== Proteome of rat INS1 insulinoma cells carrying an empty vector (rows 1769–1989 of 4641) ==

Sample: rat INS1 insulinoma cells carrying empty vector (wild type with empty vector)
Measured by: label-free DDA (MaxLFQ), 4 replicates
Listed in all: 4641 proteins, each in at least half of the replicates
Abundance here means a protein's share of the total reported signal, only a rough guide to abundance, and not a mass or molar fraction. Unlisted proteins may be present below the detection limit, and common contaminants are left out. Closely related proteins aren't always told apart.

1769. 5'-AMP-activated protein kinase catalytic subunit alpha-1 (Prkaa1) [P54645] | 51 ppm
1770. Endoplasmic reticulum metallopeptidase 1 (Ermp1) [Q6UPR8] | 50 ppm
1771. Clptm1 [B2RYF6] | 50 ppm
1772. Enoyl-CoA delta isomerase 1, mitochondrial (Eci1) [P23965] | 50 ppm
1773. Flotillin-2 (Flot2) [Q9Z2S9] | 50 ppm
1774. Tumor susceptibility gene 101 protein (Tsg101) [Q6IRE4] | 50 ppm
1775. Armadillo repeat containing 6 (Armc6) [B2RYL4] | 50 ppm
1776. Phospholipase A-2-activating protein (Plaa) [P54319] | 50 ppm
1777. Stromal interaction molecule 1 (Stim1) [P84903] | 50 ppm
1778. NADH dehydrogenase [ubiquinone] 1 alpha subcomplex subunit 2 (Ndufa2) [D3ZS58] | 50 ppm
1779. Synapsin-1 (Syn1) [P09951] | 50 ppm
1780. NADH dehydrogenase [ubiquinone] 1 subunit C2 (Ndufc2) [Q5PQZ9] | 50 ppm
1781. Large ribosomal subunit protein uL1m (Mrpl1) [D3ZFE9] | 50 ppm
1782. Mapkapk2 [F1M9C0] | 50 ppm
1783. Transmembrane 9 superfamily member (Tm9sf3) [D3ZUD8] | 50 ppm
1784. MOB kinase activator 1A (Mob1a) [Q3T1J9] | 50 ppm
1785. Calmodulin regulated spectrin-associated protein family, member 3 (Camsap3) [D3ZXQ2] | 50 ppm
1786. Stromal cell derived factor 2 (Sdf2) [D4A4H5] | 50 ppm
1787. CUGBP Elav-like family member 3 (Celf3) [D4A916] | 50 ppm
1788. DNA polymerase alpha catalytic subunit (Pola1) [O89042] | 50 ppm
1789. ARFGEF family member 3 (Arfgef3) [D3ZF86] | 49 ppm
1790. Solute carrier family 12 member 7 (Slc12a7) [Q5RK27] | 49 ppm
1791. Small ribosomal subunit protein mS39 (Ptcd3) [A0A0G2JU15] | 49 ppm
1792. Small ribosomal subunit protein mS31 (Mrps31) [B0BN56] | 49 ppm
1793. Reticulocalbin-2 (Rcn2) [Q62703] | 49 ppm
1794. Protein transport protein sec16 (Sec16a) [D3ZN76] | 49 ppm
1795. Hippocalcin-like protein 1 (Hpcal1) [P62749] | 49 ppm
1796. Neuromodulin (Gap43) [P07936] | 49 ppm
1797. Microtubule-associated protein 2 (Map2) [P15146] | 49 ppm
1798. GATA zinc finger domain containing 2B (Gatad2b) [Q4V8E1] | 49 ppm
1799. Calcium load-activated calcium channel (Tmco1) [Q5I0H4] | 49 ppm
1800. Mrps9 [B0BN68] | 49 ppm
1801. Aladin (Aaas) [D3ZNS8] | 49 ppm
1802. Mitochondrial carnitine/acylcarnitine carrier protein (Slc25a20) [P97521] | 49 ppm
1803. Peptidyl-prolyl cis-trans isomerase (Pin4) [M0RCP9] | 49 ppm
1804. Serine/threonine-protein kinase 4 (Stk4) [D4A648] | 49 ppm
1805. Family with sequence similarity 114, member A2 (Fam114a2) [D3ZC89] | 49 ppm
1806. Inositol 1,4,5-trisphosphate-gated calcium channel ITPR3 (Itpr3) [Q63269] | 49 ppm
1807. ATP-binding cassette sub-family F member 2 (Abcf2) [A2VD14] | 49 ppm
1808. CWF19-like protein 1 (Cwf19l1) [D3Z863] | 49 ppm
1809. Coiled-coil domain containing 6 (Ccdc6) [D4AEK9] | 49 ppm
1810. Aminoacylase-1A (Acy1a) [Q6AYS7] | 49 ppm
1811. Large ribosomal subunit protein mL39 (Mrpl39) [M0R6J0] | 48 ppm
1812. Ganglioside-induced differentiation-associated protein 1 (Gdap1) [D4A5X7] | 48 ppm
1813. NADH dehydrogenase [ubiquinone] 1 beta subcomplex subunit 9 (Ndufb9) [B2RYW3] | 48 ppm
1814. Replication factor C subunit 2 (Rfc2) [Q641W4] | 48 ppm
1815. mRNA export factor (Rae1) [Q3SWS8] | 48 ppm
1816. G-protein-signaling modulator 1 (Gpsm1) [Q9R080] | 48 ppm
1817. Tmod3 [Q6AXW2] | 48 ppm
1818. Adipocyte plasma membrane-associated protein (Apmap) [Q7TP48] | 48 ppm
1819. 2,4-dienoyl-CoA reductase [(3E)-enoyl-CoA-producing], mitochondrial (Decr1) [Q64591] | 48 ppm
1820. Mitochondrial import inner membrane translocase subunit Tim21 (Timm21) [Q5U2X7] | 48 ppm
1821. NADH dehydrogenase [ubiquinone] 1 beta subcomplex subunit 4 (Ndufb4) [F1LPG5] | 48 ppm
1822. GTP-binding protein REM 2 (Rem2) [Q9WTY2] | 48 ppm
1823. Replication protein A 32 kDa subunit (Rpa2) [Q63528] | 48 ppm
1824. Forkhead box protein K1 (Foxk1) [D3ZU55] | 48 ppm
1825. MutS homolog 4 (Msh4) [F1M9U4] | 48 ppm
1826. NAD-dependent protein deacylase sirtuin-5, mitochondrial (Sirt5) [Q68FX9] | 48 ppm
1827. SH3 domain-binding glutamic acid-rich-like protein 3 (Sh3bgrl3) [B2RZ27] | 48 ppm
1828. Tubulin alpha chain (Tubal3) [F1LUM5] | 48 ppm
1829. Protein phosphatase 4, regulatory subunit 2 (Ppp4r2) [D4A8H5] | 47 ppm
1830. High mobility group protein B3 (Hmgb3) [B0BN99] | 47 ppm
1831. Kinesin-like protein (Kif3b) [D3ZI07] | 47 ppm
1832. Nck-associated protein 1 (Nckap1) [P55161] | 47 ppm
1833. Pescadillo homolog (Pes1) [Q3B8N8] | 47 ppm
1834. Colgalt1 [B1H282] | 47 ppm
1835. U4/U6.U5 tri-snRNP-associated protein 1 (Sart1) [Q5XIW8] | 47 ppm
1836. Acylamino-acid-releasing enzyme (Apeh) [P13676] | 47 ppm
1837. Ras-related protein Ral-A (Rala) [P63322] | 47 ppm
1838. Proline-, glutamic acid- and leucine-rich protein 1 (Pelp1) [Q56B11] | 47 ppm
1839. Serine/threonine-protein kinase PAK 3 (Pak3) [Q62829] | 47 ppm
1840. Pachytene checkpoint protein 2 homolog (Trip13) [Q5XHZ9] | 47 ppm
1841. Heat shock factor-binding protein 1 (Hsbp1) [Q8K3X8] | 47 ppm
1842. X-ray repair cross-complementing protein 5 (Xrcc5) [G3V817] | 47 ppm
1843. Catalase (Cat) [P04762] | 47 ppm
1844. Small nuclear ribonucleoprotein F (Snrpf) [D4AAT4] | 47 ppm
1845. ADP-ribosylation factor 4 (Arf4) [P61751] | 47 ppm
1846. Very-long-chain (3R)-3-hydroxyacyl-CoA dehydratase (Hacd3) [D4ABI7] | 47 ppm
1847. Long-chain-fatty-acid--CoA ligase 5 (Acsl5) [O88813] | 47 ppm
1848. Major prion protein (Prnp) [P13852] | 47 ppm
1849. Alpha-galactosidase (Gla) [D3ZJF9] | 47 ppm
1850. Ribosome biogenesis protein WDR12 (Wdr12) [P61480] | 47 ppm
1851. Ras-related protein Rap-1A (Rap1a) [P62836] | 47 ppm
1852. Septin-5 (Septin5) [Q9JJM9] | 46 ppm
1853. Golgin B1 (Golgb1) [A0A0G2JWG6] | 46 ppm
1854. Ndufs7 [Q5RJN0] | 46 ppm
1855. V-type proton ATPase subunit D (Atp6v1d) [Q6P503] | 46 ppm
1856. FUN14 domain-containing protein 2 (Fundc2) [D3ZAQ0] | 46 ppm
1857. Metastasis-associated protein MTA1 (Mta1) [Q62599] | 46 ppm
1858. LOC683667 protein (Sri) [B0BNJ1] | 46 ppm
1859. T-cell immunomodulatory protein (Itfg1) [Q8R4E1] | 46 ppm
1860. Holocytochrome c-type synthase (Hccs) [D3ZL85] | 46 ppm
1861. Aldehyde dehydrogenase family 16 member A1 (Aldh16a1) [Q3T1L0] | 46 ppm
1862. Phospholipid-transporting ATPase (Atp9a) [M0R6E0] | 46 ppm
1863. U6 snRNA-associated Sm-like protein LSm3 (Lsm3) [D4A7U6] | 46 ppm
1864. Peptidyl-prolyl cis-trans isomerase (Ppil1) [Q4KLI4] | 46 ppm
1865. 2-oxoglutarate dehydrogenase-like, mitochondrial (Ogdhl) [D3ZQD3] | 46 ppm
1866. Peflin (Pef1) [Q641Z8] | 46 ppm
1867. Ras-related protein Rab-8A (Rab8a) [P35280] | 46 ppm
1868. TATA-box binding protein associated factor 15 (Taf15) [B2RYG5] | 45 ppm
1869. Pre-rRNA-processing protein TSR1 homolog (Tsr1) [D3ZEM8] | 45 ppm
1870. Signal transducing adaptor molecule (Stam) [B5DF55] | 45 ppm
1871. SH3 and multiple ankyrin repeat domains protein 2 (Shank2) [Q9QX74] | 45 ppm
1872. Complex I assembly factor ACAD9, mitochondrial (Acad9) [B1WC61] | 45 ppm
1873. NADH dehydrogenase [ubiquinone] 1 alpha subcomplex subunit 12 (Ndufa12) [F1LXA0] | 45 ppm
1874. Cd99 protein (Cd99) [B4F7A5] | 45 ppm
1875. DNA primase large subunit (Prim2) [O89044] | 45 ppm
1876. Rho guanine nucleotide exchange factor 7 (Arhgef7) [O55043] | 45 ppm
1877. Histone deacetylase (Hdac2) [F7ENH8] | 45 ppm
1878. Sorting nexin 4 (Snx4) [E9PU13] | 45 ppm
1879. 2-hydroxyacyl-CoA lyase 2 (Ilvbl) [D4ACG2] | 45 ppm
1880. Cyclin-dependent kinase 5 (Cdk5) [Q03114] | 45 ppm
1881. Dolichyl-diphosphooligosaccharide--protein glycosyltransferase subunit DAD1 (Dad1) [P61805] | 45 ppm
1882. Plasma alpha-L-fucosidase (Fuca2) [Q6AYS4] | 45 ppm
1883. Enhancer trap locus 4 (Etl4) [M0R5H1] | 45 ppm
1884. Succinate-semialdehyde dehydrogenase, mitochondrial (Aldh5a1) [P51650] | 45 ppm
1885. S-adenosylhomocysteine hydrolase-like protein 1 (Ahcyl1) [B5DFN2] | 45 ppm
1886. NADH dehydrogenase [ubiquinone] iron-sulfur protein 8, mitochondrial (Ndufs8) [B0BNE6] | 45 ppm
1887. Activating signal cointegrator 1 complex subunit 3 (Ascc3) [F1LPQ2] | 45 ppm
1888. Phosphatidylinositol-specific phospholipase C, X domain containing 3 (Plcxd3) [D4A1H2] | 45 ppm
1889. Protein RER1 (Rer1) [Q498C8] | 45 ppm
1890. Ragulator complex protein LAMTOR3 (Lamtor3) [Q5U204] | 45 ppm
1891. Protein FAM3C (Fam3c) [Q810F4] | 45 ppm
1892. Ubiquitin-like-conjugating enzyme ATG3 (Atg3) [Q6AZ50] | 44 ppm
1893. 5'-nucleotidase domain containing 3 (Nt5dc3) [D3ZAI6] | 44 ppm
1894. DnaJ homolog subfamily C member 9 (Dnajc9) [A8QIC3] | 44 ppm
1895. A0A0G2JWG0 | 44 ppm
1896. Double-strand break repair protein MRE11 (Mre11) [Q9JIM0] | 44 ppm
1897. Probable ATP-dependent RNA helicase DDX27 (Ddx27) [B1H269] | 44 ppm
1898. Transformer-2 protein homolog alpha (Tra2a) [B1WC25] | 44 ppm
1899. Cell growth-regulating nucleolar protein (Lyar) [Q6AYK5] | 44 ppm
1900. PHD finger protein 14 (Phf14) [A0A0G2K7P2] | 44 ppm
1901. Tsr2 [G3V6B8] | 44 ppm
1902. Target of myb1 like 2 membrane trafficking protein (Tom1l2) [A0A0G2K9L2] | 44 ppm
1903. COP9 signalosome complex subunit 5 (Cops5) [F7EUU4] | 44 ppm
1904. Ras-related protein Ral-B (Ralb) [P36860] | 44 ppm
1905. Midasin (Mdn1) [A0A0G2K9L9] | 44 ppm
1906. Ubiquitin-like modifier-activating enzyme 6 (Uba6) [D4A8H3] | 44 ppm
1907. Large ribosomal subunit protein bL28m (Mrpl28) [D3ZJY1] | 44 ppm
1908. Thiol methyltransferase 1A (Tmt1a) [Q3KRE2] | 44 ppm
1909. Disks large homolog 1 (Dlg1) [Q62696] | 44 ppm
1910. Mitotic spindle assembly checkpoint protein MAD2A (Mad2l1) [D4ACM2] | 44 ppm
1911. Ubiquitin-conjugating enzyme E2 C (Ube2c) [D3ZUW6] | 44 ppm
1912. Arginine and glutamate-rich protein 1 (Arglu1) [Q5BJT0] | 44 ppm
1913. Replication factor C subunit 5 (Rfc5) [B5DF29] | 44 ppm
1914. Musashi RNA-binding protein 2 (Msi2) [F1LWE6] | 44 ppm
1915. DNA-directed RNA polymerase II subunit RPB3 (Polr2c) [Q5EB90] | 44 ppm
1916. MICOS complex subunit Mic25 (Chchd6) [D4A7N1] | 43 ppm
1917. Marker of proliferation Ki-67 (Mki67) [D4A0Y6] | 43 ppm
1918. 15-oxoprostaglandin 13-reductase (Ptgr3) [D4A264] | 43 ppm
1919. Large ribosomal subunit protein eL42 (Rpl36a) [P83883] | 43 ppm
1920. Small ribosomal subunit protein uS7m (Mrps7) [Q5I0K8] | 43 ppm
1921. Programmed cell death protein 10 (Pdcd10) [Q6NX65] | 43 ppm
1922. Deoxynucleotidyltransferase, terminal, interacting protein 2 (Dnttip2) [D3ZHM7] | 43 ppm
1923. Microtubule-associated protein 1 light chain 3 alpha (Map1lc3a) [Q6XVN8] | 43 ppm
1924. Synaptobrevin homolog YKT6 (Ykt6) [Q5EGY4] | 43 ppm
1925. Inhibitor of growth protein (Ing4) [A1L130] | 43 ppm, seen in 3 of 4
1926. F7FA68 | 43 ppm
1927. HECT-type E3 ubiquitin transferase (Nedd4l) [F1LRN8] | 43 ppm
1928. WD repeat-containing protein 43 (Wdr43) [G3V920] | 43 ppm
1929. ATP-dependent RNA helicase (Ddx18) [Q5XHY0] | 43 ppm
1930. Cholesin (Chlsn) [Q5I0E3] | 43 ppm
1931. Plasminogen receptor (KT) (Plgrkt) [D4ACN8] | 43 ppm
1932. Parafibromin (Cdc73) [Q4V8C8] | 43 ppm
1933. Serine/threonine-protein kinase 24 (Stk24) [B0LT89] | 43 ppm
1934. Pre-mRNA-processing factor 40 homolog A (Prpf40a) [D3ZJ92] | 43 ppm
1935. ER membrane protein complex subunit 2 (Emc2) [B0BNG0] | 43 ppm
1936. Ragulator complex protein LAMTOR1 (Lamtor1) [Q6P791] | 42 ppm
1937. GTP:AMP phosphotransferase AK3, mitochondrial (Ak3) [P29411] | 42 ppm
1938. N-acetyltaurine hydrolase (Pter) [Q63530] | 42 ppm
1939. Osteoclast-stimulating factor 1 (Ostf1) [Q6P686] | 42 ppm
1940. Regulation of nuclear pre-mRNA domain-containing protein 1A (Rprd1a) [D4AAU4] | 42 ppm
1941. E3 ubiquitin-protein ligase CHIP (Stub1) [A6HD62] | 42 ppm
1942. Calcium/calmodulin-dependent protein kinase type 1 (Camk1) [Q63450] | 42 ppm
1943. Casein kinase II subunit beta (Csnk2b) [P67874] | 42 ppm
1944. Dual specificity protein phosphatase (Dusp3) [A0A0G2K3I9] | 42 ppm
1945. [Pyruvate dehydrogenase [acetyl-transferring]]-phosphatase 2, mitochondrial (Pdp2) [O88484] | 42 ppm
1946. Histone H2B (Hist1h2bh) [D3ZLY9] | 42 ppm, seen in 3 of 4
1947. Spliceosome-associated protein CWC27 homolog (Cwc27) [Q5XIB2] | 42 ppm
1948. Sphingomyelin phosphodiesterase 3 (Smpd3) [O35049] | 42 ppm
1949. Prostaglandin reductase 2 (Ptgr2) [Q5BK81] | 42 ppm
1950. Nischarin (Nisch) [Q4G017] | 42 ppm
1951. Alpha-1-macroglobulin (A1m) [Q63041] | 42 ppm
1952. General transcription factor IIIC subunit 4 (Gtf3c4) [D3ZD80] | 42 ppm
1953. CUGBP Elav-like family member 1 (Celf1) [Q4QQT3] | 42 ppm
1954. Gmppb [D4A746] | 42 ppm
1955. Mrfap1 [Q7TP34] | 42 ppm
1956. Palladin (Palld) [P0C5E3] | 41 ppm
1957. Centromere/kinetochore protein zw10 homolog (Zw10) [Q4V8C2] | 41 ppm
1958. Nuclear pore complex protein Nup153 (Nup153) [P49791] | 41 ppm
1959. Ubiquilin-4 (Ubqln4) [D4A3P1] | 41 ppm
1960. Protein phosphatase 1 regulatory subunit 7 (Ppp1r7) [Q5HZV9] | 41 ppm
1961. WASH complex subunit 5 (Washc5) [F1M1B3] | 41 ppm
1962. Acid ceramidase (Asah1) [Q6P7S1] | 41 ppm
1963. Ankhd1 [A0A0G2K916] | 41 ppm
1964. Mitochondrial ribosomal protein L13 (Mrpl13) [Q5XFW4] | 41 ppm
1965. Ubiquitin-conjugating enzyme E2 H (Ube2h) [M0R4P9] | 41 ppm
1966. Cytoplasmic FMR1-interacting protein (Cyfip1) [D4A8H8] | 41 ppm
1967. Alpha-mannosidase 2 (Man2a1) [P28494] | 41 ppm
1968. Ubiquinone biosynthesis protein COQ9, mitochondrial (Coq9) [Q68FT1] | 41 ppm
1969. Nuclear factor 1 (Nfic) [O70188] | 41 ppm
1970. Peptidyl-prolyl cis-trans isomerase (Fkbp15) [D4AE06] | 41 ppm
1971. Heat shock 70 kDa protein 13 (Hspa13) [O35162] | 41 ppm
1972. Integrator complex subunit 7 (Ints7) [D4ADS6] | 41 ppm
1973. Casein kinase II subunit alpha (Csnk2a2) [B4F7A9] | 41 ppm
1974. WASH complex subunit 2C (Washc2c) [F1LPG9] | 41 ppm
1975. ADP-ribosylation factor GTPase-activating protein 2 (Arfgap2) [Q3MID3] | 41 ppm
1976. LSM12 homolog (Lsm12) [D4A8G0] | 40 ppm
1977. COP9 signalosome complex subunit 6 (Cops6) [D3ZI16] | 40 ppm
1978. Mini-chromosome maintenance complex-binding protein (Mcmbp) [B1H268] | 40 ppm
1979. Rab3 GTPase-activating protein catalytic subunit (Rab3gap1) [P69735] | 40 ppm
1980. Protein FAM162A (Fam162a) [Q4QQV3] | 40 ppm
1981. La ribonucleoprotein 4B (Larp4b) [D3ZF45] | 40 ppm
1982. N(G),N(G)-dimethylarginine dimethylaminohydrolase 1 (Ddah1) [O08557] | 40 ppm
1983. Peroxisomal biogenesis factor 19 (Pex19) [Q9QYU1] | 40 ppm
1984. UDP-N-acetylhexosamine pyrophosphorylase-like protein 1 (Uap1l1) [B5DEH4] | 40 ppm
1985. BRCA2 and CDKN1A-interacting protein (Bccip) [D3ZB65] | 40 ppm
1986. Calcineurin subunit B type 1 (Ppp3r1) [P63100] | 40 ppm
1987. Platelet-activating factor acetylhydrolase IB subunit alpha2 (Pafah1b2) [O35264] | 40 ppm
1988. tRNA methyltransferase 10 homolog C (Trmt10c) [Q5U2R4] | 40 ppm
1989. Coiled-coil domain-containing protein 86 (Ccdc86) [Q5XIB5] | 40 ppm